Uncharacterized protein (SAFB2), Gallus gallus

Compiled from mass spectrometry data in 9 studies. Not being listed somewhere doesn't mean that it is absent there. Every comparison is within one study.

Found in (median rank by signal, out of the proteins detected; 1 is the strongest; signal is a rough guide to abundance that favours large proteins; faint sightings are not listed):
  midbrain	no. 930 of 5800 (1 study)
  DT40 cells	no. 1000 of 6100 (1 study)
  chondrogenic micromass culture	no. 1400 of 5900 (1 study)
  liver	no. 1800 of 5300 (1 study)
  brain	no. 2000 of 6300 (1 study)
  bursa of Fabricius (Gallus gallus with Reticuloendotheliosis virus)	no. 2500 of 5600 (1 study)

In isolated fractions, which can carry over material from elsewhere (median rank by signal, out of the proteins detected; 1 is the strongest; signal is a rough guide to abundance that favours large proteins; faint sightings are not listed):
  DT40 cells, chromatin	no. 370 of 4200 (1 study)

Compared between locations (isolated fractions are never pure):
  Gallus gallus embryo cells; migrasomes (collagen) vs cell body: 4.7× lower (n=3)
  Gallus gallus embryo cells; migrasomes (trypsin) vs cell body: 5.2× lower (n=2)

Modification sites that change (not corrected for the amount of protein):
  S47 phosphorylation (H9KZ12): chicken embryos (blastoderm); 4 h incubation at 37.8 °C vs diapause: 1.5× higher (n=3)